# TIMM21 Mitochondrial import inner membrane translocase subunit Tim21 in Chlorocebus sabaeus

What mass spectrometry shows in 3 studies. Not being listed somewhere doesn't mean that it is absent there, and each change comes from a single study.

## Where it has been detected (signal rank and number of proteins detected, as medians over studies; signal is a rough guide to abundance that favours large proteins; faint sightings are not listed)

Vero E6 cells — no. 1900 of 6100 (1 study)
COS-7 cells — no. 3000 of 7900 (1 study)

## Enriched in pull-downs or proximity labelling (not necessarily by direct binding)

anti-GFP pull-downs from transfected COS7 cells | GFP-Rac1 Q61L pull-down vs GFP alone | 3.1x (n=3)